== ETFB Electron transfer flavoprotein subunit beta in Canis lupus ==

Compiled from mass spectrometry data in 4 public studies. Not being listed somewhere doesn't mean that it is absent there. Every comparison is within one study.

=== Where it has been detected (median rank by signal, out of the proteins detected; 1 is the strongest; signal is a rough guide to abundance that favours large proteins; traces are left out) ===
- mammary tumor | rank 230 of 2000 (1 study)
- MDCK cells (Canis lupus familiaris with Influenza A virus) | rank 240 of 1300 (1 study)
- SI-6 cells (Canis lupus familiaris with Influenza A virus) | rank 250 of 1300 (1 study)

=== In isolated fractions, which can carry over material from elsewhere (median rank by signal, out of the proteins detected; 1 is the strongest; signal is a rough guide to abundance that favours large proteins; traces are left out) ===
- distal colon, mucus | rank 440 of 3600 (1 study)
- jejunum, mucus | rank 490 of 3500 (1 study)
- duodenum, mucus | rank 490 of 3300 (1 study)
- proximal colon, mucus | rank 490 of 3200 (1 study)
- cecum, mucus | rank 470 of 2700 (1 study)
- ileum, mucus | rank 570 of 3100 (1 study)

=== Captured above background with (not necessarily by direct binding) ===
- claudin 10b pull-down vs GFP alone [anti-GFP pull-downs from MDCK-C7 cells expressing tagged human claudins or GFP]: 3.2-fold (n=4)